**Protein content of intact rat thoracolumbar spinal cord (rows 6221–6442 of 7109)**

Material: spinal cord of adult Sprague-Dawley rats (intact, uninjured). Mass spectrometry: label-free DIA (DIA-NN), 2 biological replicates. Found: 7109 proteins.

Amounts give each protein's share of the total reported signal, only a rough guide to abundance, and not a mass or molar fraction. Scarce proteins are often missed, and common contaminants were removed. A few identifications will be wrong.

Smyd3 (Histone-lysine N-methyltransferase SMYD3): 4.1 ppm; Rprd2 (Regulation of nuclear pre-mRNA domain-containing protein 2): 4.1 ppm, found in 1 of 2; C2cd2 (C2 calcium-dependent domain containing 2): 4 ppm; Mthfs (5-formyltetrahydrofolate cyclo-ligase): 4 ppm; Snx21 (Sorting nexin family member 21): 4 ppm; Asphd1 (Aspartate beta-hydroxylase domain containing 1): 4 ppm; Ints3 (Integrator complex subunit 3): 4 ppm; Samd4a (Protein Smaug homolog 1): 4 ppm; Casp7 (Caspase 7): 4 ppm; Yrdc (Threonylcarbamoyl-AMP synthase): 4 ppm; Cldn10 (Claudin 10): 3.9 ppm; Nfatc1 (Nuclear factor of activated T-cells 1): 3.9 ppm, found in 1 of 2; Clptm1l (Lipid scramblase CLPTM1L): 3.9 ppm; Nyap2 (Neuronal tyrosine-phosphorylated phosphoinositide-3-kinase adaptor 2): 3.9 ppm.
Swi5 (DNA repair protein SWI5 homolog): 3.9 ppm; Eif2b4 (Translation initiation factor eIF2B subunit delta): 3.9 ppm; Tm6sf1 (Transmembrane 6 superfamily member 1): 3.9 ppm; Rpp30 (Ribonuclease P protein subunit p30): 3.9 ppm; Farp2 (FERM, ARHGEF and pleckstrin domain-containing protein 2): 3.8 ppm; Taf9b (Transcription initiation factor TFIID subunit 9B): 3.8 ppm; Crot (Peroxisomal carnitine O-octanoyltransferase): 3.8 ppm; Pros1 (Vitamin K-dependent protein S): 3.8 ppm; Cep104 (Centrosomal protein of 104 kDa): 3.8 ppm; Kcnd3 (A-type voltage-gated potassium channel KCND3): 3.8 ppm; Slco1c1 (Solute carrier organic anion transporter family member 1C1): 3.8 ppm; Ankh (ANKH inorganic pyrophosphate transport regulator): 3.8 ppm; Pttg1ip (Pituitary tumor-transforming gene 1 protein-interacting protein): 3.8 ppm; Mx2 (Interferon-induced GTP-binding protein Mx2): 3.8 ppm.
Olfm1 (Noelin): 3.7 ppm; Grk5 (G protein-coupled receptor kinase): 3.7 ppm, found in 1 of 2; Pnn (Pinin): 3.7 ppm; C5 (Complement C5): 3.7 ppm; Zc3h4 (Zinc finger CCCH domain-containing protein 4): 3.7 ppm; Ano4 (Anoctamin): 3.7 ppm; Fam171a2 (Family with sequence similarity 171, member A2): 3.7 ppm; Slc43a2 (Large neutral amino acids transporter small subunit 4): 3.7 ppm; Arhgap31 (Rho GTPase activating protein 31): 3.7 ppm, found in 1 of 2; Gabra2 (Gamma-aminobutyric acid receptor subunit alpha-2): 3.7 ppm; Son (Protein SON): 3.7 ppm; Hexd (beta-N-acetylhexosaminidase): 3.7 ppm, found in 1 of 2; Stard3 (StAR-related lipid transfer protein 3): 3.7 ppm; Cd276 (CD276 antigen): 3.7 ppm.
Gabrg2 (Gamma-aminobutyric acid receptor subunit gamma-2): 3.6 ppm; Uck2 (Uridine-cytidine kinase 2): 3.6 ppm; Sike1 (Suppressor of IKBKE 1): 3.6 ppm; Kank1 (KN motif and ankyrin repeat domains 1): 3.6 ppm; Osbpl11 (Oxysterol-binding protein): 3.6 ppm; Fbln2 (Fibulin-2): 3.6 ppm; Macir (Macrophage immunometabolism regulator): 3.6 ppm; Slc25a34 (Solute carrier family 25 member 34): 3.6 ppm; Unc13d (Protein unc-13 homolog D): 3.6 ppm, found in 1 of 2; Fbxo3 (F-box only protein 3): 3.6 ppm; Med4 (Mediator of RNA polymerase II transcription subunit 4): 3.5 ppm; Ppp1r8 (Nuclear inhibitor of protein phosphatase 1): 3.5 ppm; Col6a2 (Collagen alpha-2(VI) chain): 3.5 ppm; Crybb1 (Beta-crystallin B1): 3.5 ppm.
Ddx24 (ATP-dependent RNA helicase): 3.5 ppm, found in 1 of 2; Ubp1 (Upstream-binding protein 1): 3.5 ppm; Sema5a (Semaphorin-5A): 3.5 ppm, found in 1 of 2; Endog (Endonuclease): 3.5 ppm; Bbs4 (BBSome complex member BBS4): 3.5 ppm; Rft1 (Protein RFT1 homolog): 3.5 ppm; Cyp4v2 (Cytochrome P450 4V2): 3.5 ppm; Fcgr3a (Fc gamma receptor 3A): 3.5 ppm, found in 1 of 2; Pag1 (Phosphoprotein associated with glycosphingolipid-enriched microdomains 1): 3.5 ppm; Tmem97 (Sigma intracellular receptor 2): 3.5 ppm; Papola (Poly(A) polymerase): 3.5 ppm; Fcn2 (Ficolin-2): 3.4 ppm, found in 1 of 2; Cpn2 (Carboxypeptidase N subunit 2): 3.4 ppm; Dhfr (Dihydrofolate reductase): 3.4 ppm.
Mrpl34 (Large ribosomal subunit protein bL34m): 3.4 ppm; Gnptg (N-acetylglucosamine-1-phosphotransferase subunit gamma): 3.4 ppm; Cmtm6 (CKLF-like MARVEL transmembrane domain containing 6): 3.4 ppm; Ncbp2as2 (NCBP2 antisense 2 (head to head)): 3.4 ppm; Rps27a (Ubiquitin-ribosomal protein eS31 fusion protein): 3.4 ppm; Rpl10 (Large ribosomal subunit protein uL16): 3.4 ppm; Slc27a2 (Long-chain fatty acid transport protein 2): 3.4 ppm; Tifa (TRAF-interacting protein with FHA domain-containing protein A): 3.4 ppm; Unc5b (Netrin receptor UNC5): 3.4 ppm; Elavl4 (ELAV-like protein 4): 3.4 ppm; Ube2q2 (Ubiquitin-conjugating enzyme E2 Q2): 3.4 ppm, found in 1 of 2; Flvcr1 (Choline/ethanolamine transporter FLVCR1): 3.3 ppm, found in 1 of 2; Ptgds (Prostaglandin-H2 D-isomerase): 3.3 ppm; Atp6v0a2 (V-type proton ATPase subunit a): 3.3 ppm.
Stk32a (Serine/threonine-protein kinase 32A): 3.3 ppm; Mfsd5 (Molybdate-anion transporter): 3.3 ppm, found in 1 of 2; Abca3 (Phospholipid-transporting ATPase ABCA3): 3.3 ppm; R3hdm2 (R3H domain containing 2): 3.3 ppm; Elp4 (Elongator complex protein 4): 3.3 ppm; Mrps23 (Mitochondrial ribosomal protein S23): 3.3 ppm; Washc3 (WASH complex subunit 3): 3.3 ppm; Cutc (Copper homeostasis protein cutC homolog): 3.3 ppm; Tusc2 (Tumor suppressor 2, mitochondrial calcium regulator): 3.3 ppm, found in 1 of 2; Cd93 (Complement component C1q receptor): 3.3 ppm; Mcf2l (Guanine nucleotide exchange factor DBS): 3.2 ppm; Fdx2 (Ferredoxin-2, mitochondrial): 3.2 ppm; Gprasp2 (G protein-coupled receptor associated sorting protein 2): 3.2 ppm; Pcolce (Procollagen C-endopeptidase enhancer 1): 3.2 ppm.
C15h14orf119 (Similar to 1700123O20Rik protein): 3.2 ppm; Hbe1l-ps1 (Hemoglobin subunit epsilon 1 like, pseudogene 1): 3.2 ppm; Soat1 (Sterol O-acyltransferase 1): 3.2 ppm; Akap7 (A-kinase anchor protein 7 isoforms delta and gamma): 3.2 ppm; Mrrf (Ribosome-recycling factor, mitochondrial): 3.2 ppm; Adss1 (Adenylosuccinate synthetase isozyme 1): 3.2 ppm; Rab28 (Ras-related protein Rab-28): 3.2 ppm; Fbxo38 (F-box protein 38): 3.2 ppm, found in 1 of 2; Sbno1 (Protein strawberry notch homolog 1): 3.2 ppm; Lonrf2 (LON peptidase N-terminal domain and ring finger 2): 3.2 ppm; Slc6a13 (Sodium- and chloride-dependent GABA transporter 2): 3.1 ppm, found in 1 of 2; Rfxap (Regulatory factor X-associated protein): 3.1 ppm, found in 1 of 2; Stx2 (Syntaxin-2): 3.1 ppm; Jcad (Junctional cadherin 5 associated): 3.1 ppm.
Dctn5 (Dynactin subunit 5): 3.1 ppm; Gpatch11 (G patch domain-containing protein 11): 3.1 ppm; Jakmip1 (Janus kinase and microtubule-interacting protein 1): 3.1 ppm; Cfap298 (Cilia- and flagella-associated protein 298): 3.1 ppm; Wdr82 (WD repeat-containing protein 82): 3.1 ppm; Amz2 (Archaemetzincin-2): 3.1 ppm; Oas1a (2'-5'-oligoadenylate synthase 1A): 3.1 ppm, found in 1 of 2; Bag4 (BAG family molecular chaperone regulator 4): 3.1 ppm; Slc36a2 (Proton-coupled amino acid transporter 2): 3.1 ppm, found in 1 of 2; Prmt9 (Protein arginine methyltransferase 9): 3.1 ppm; Olfml3 (Olfactomedin-like protein 3): 3.1 ppm; Taok3 (Serine/threonine-protein kinase TAO3): 3.1 ppm; Cemip2 (hyaluronoglucosaminidase): 3.1 ppm, found in 1 of 2; Tax1bp3 (Tax1-binding protein 3): 3.1 ppm.
Sppl2b (Signal peptide peptidase-like 2B): 3.1 ppm; Sipa1 (Signal-induced proliferation-associated protein 1): 3.1 ppm; RT1-Db1 (Rano class II histocompatibility antigen, D-1 beta chain): 3.1 ppm; Rufy2 (RUN and FYVE domain containing 2): 3.1 ppm; Mtg1 (Mitochondrial GTPase 1): 3.1 ppm; Apobec2 (mRNA(cytosine(6666)) deaminase): 3 ppm; Sod3 (Extracellular superoxide dismutase [Cu-Zn]): 3 ppm; ENSRNOG00000068610 (Ig-like domain-containing protein): 3 ppm; Ptpn13 (Tyrosine-protein phosphatase non-receptor type 13): 3 ppm, found in 1 of 2; Prkci (Protein kinase C iota type): 3 ppm; Stk10 (Serine/threonine-protein kinase 10): 3 ppm; Osbpl3 (Oxysterol-binding protein): 3 ppm; Adam9 (ADAM metallopeptidase domain 9): 3 ppm; Nat2 (arylamine N-acetyltransferase): 3 ppm.
Kcna6 (Potassium voltage-gated channel subfamily A member 6): 2.9 ppm; Plat (Tissue-type plasminogen activator): 2.9 ppm; Aifm2 (Ferroptosis suppressor protein 1): 2.9 ppm; Aqr (RNA helicase aquarius): 2.9 ppm; Ncoa5 (Nuclear receptor coactivator 5): 2.9 ppm; Adgra2 (Adhesion G protein-coupled receptor A2): 2.9 ppm, found in 1 of 2; Dcun1d2 (Defective in cullin neddylation 1 domain containing 2): 2.9 ppm; Azi2 (5-azacytidine-induced protein 2): 2.9 ppm; Tmem63a (Transmembrane protein 63a): 2.9 ppm; Fkbp14 (peptidylprolyl isomerase): 2.9 ppm; Mepe (Matrix extracellular phosphoglycoprotein): 2.9 ppm, found in 1 of 2; Wdr45b (WD repeat domain phosphoinositide-interacting protein 3): 2.9 ppm; Pts (6-pyruvoyl tetrahydrobiopterin synthase): 2.9 ppm; Abtb2 (Ankyrin repeat and BTB/POZ domain-containing protein 2): 2.8 ppm, found in 1 of 2.
Sh3tc2 (SH3 domain and tetratricopeptide repeats 2): 2.8 ppm, found in 1 of 2; Tgfbr2 (TGF-beta receptor type-2): 2.8 ppm, found in 1 of 2; Antxr2 (Anthrax toxin receptor): 2.8 ppm; Dlgap3 (DLG associated protein 3): 2.8 ppm; Selenop (Selenoprotein P): 2.8 ppm; P33monox (Putative monooxygenase p33MONOX): 2.8 ppm; Jak1 (Tyrosine-protein kinase): 2.8 ppm; Hax1 (HCLS1-associated protein X-1): 2.8 ppm; Ap4b1 (AP complex subunit beta): 2.8 ppm; Sgsm3 (Small G protein signaling modulator 3): 2.8 ppm; Yes1 (Tyrosine-protein kinase Yes): 2.8 ppm; Slitrk2 (SLIT and NTRK-like family, member 2): 2.8 ppm; Myl2 (Myosin regulatory light chain 2, ventricular/cardiac muscle isoform): 2.8 ppm, found in 1 of 2; Snx24 (Sorting nexin-24): 2.8 ppm.
C7h12orf75 (Similar to human chromosome 12 open reading frame 75): 2.8 ppm; Trafd1 (TRAF-type zinc finger domain-containing protein 1): 2.7 ppm; Ajm1 (Apical junction component 1 homolog): 2.7 ppm; Fut11 (GDP-fucose protein O-fucosyltransferase 4): 2.7 ppm; Nudt4 (Diphosphoinositol polyphosphate phosphohydrolase 2): 2.7 ppm; Szrd1 (SUZ RNA-binding domain-containing): 2.7 ppm; Gtf2f2 (General transcription factor IIF subunit 2): 2.7 ppm; Rbm22 (Pre-mRNA-splicing factor RBM22): 2.7 ppm; Cyp2u1 (Cytochrome P450 2U1): 2.7 ppm; Ythdf2 (YTH domain-containing family protein): 2.7 ppm; Sdhaf3 (Succinate dehydrogenase assembly factor 3, mitochondrial): 2.7 ppm; Fhod3 (Formin homology 2 domain containing 3): 2.6 ppm; Fbxw5 (F-box/WD repeat-containing protein 5): 2.6 ppm; Ric8b (Chaperone Ric-8B): 2.6 ppm.
Ctc1 (CST complex subunit CTC1): 2.6 ppm; Spry2 (Protein sprouty homolog 2): 2.6 ppm, found in 1 of 2; Mon1a (Vacuolar fusion protein MON1 homolog): 2.6 ppm; Borcs6 (BLOC-1-related complex subunit 6): 2.6 ppm; Apoc4 (Apolipoprotein C-IV): 2.6 ppm; Zng1 (Zinc-regulated GTPase metalloprotein activator 1): 2.6 ppm; Smad1 (Mothers against decapentaplegic homolog 1): 2.6 ppm; Notch1 (Neurogenic locus notch homolog protein 1): 2.6 ppm, found in 1 of 2; Pcmtd1 (Protein-L-isoaspartate O-methyltransferase domain-containing protein 1): 2.6 ppm; Lpin2 (phosphatidate phosphatase): 2.6 ppm; Gch1 (GTP cyclohydrolase 1): 2.6 ppm, found in 1 of 2; Art4 (NAD(P)(+)--arginine ADP-ribosyltransferase): 2.6 ppm; Commd2 (COMM domain containing 2): 2.6 ppm; ENSRNOG00000064129 (EF-hand domain-containing protein): 2.5 ppm.
Fam219a (Family with sequence similarity 219, member A): 2.5 ppm; Pkp3 (Plakophilin-3): 2.5 ppm, found in 1 of 2; Chst2 (Sulfotransferase): 2.5 ppm; Dbh (Dopamine beta-hydroxylase): 2.5 ppm; Apcs (Serum amyloid P-component): 2.5 ppm; Ccdc92b (Coiled-coil domain containing 92B): 2.5 ppm; Otub2 (ubiquitinyl hydrolase 1): 2.5 ppm; Crtc3 (CREB regulated transcription coactivator 3): 2.4 ppm, found in 1 of 2; C6 (Complement component C6): 2.4 ppm, found in 1 of 2; Ift74 (Intraflagellar transport 74): 2.4 ppm; Vit (Vitrin): 2.4 ppm, found in 1 of 2; Neurl4 (Neuralized-like protein 4): 2.4 ppm; Pik3cd (Phosphatidylinositol 4,5-bisphosphate 3-kinase catalytic subunit delta isoform): 2.4 ppm, found in 1 of 2; Snx19 (Sorting nexin-19): 2.4 ppm.
Lgmn (Legumain): 2.4 ppm; Dhx38 (Pre-mRNA-splicing factor ATP-dependent RNA helicase PRP16): 2.4 ppm; Abhd1 (Protein ABHD1): 2.4 ppm; Proz (Vitamin K-dependent protein Z): 2.4 ppm; Serpina10 (Protein Z-dependent protease inhibitor): 2.4 ppm; Adrm1 (Proteasomal ubiquitin receptor ADRM1): 2.3 ppm; ENSRNOG00000064207 (Ig-like domain-containing protein): 2.3 ppm; Cblb (E3 ubiquitin-protein ligase CBL-B): 2.3 ppm; Commd1 (COMM domain-containing protein 1): 2.3 ppm; Sema3b (Semaphorin-3B): 2.3 ppm, found in 1 of 2; Efnb3 (Ephrin-B3): 2.3 ppm; Abl2 (Tyrosine-protein kinase): 2.3 ppm.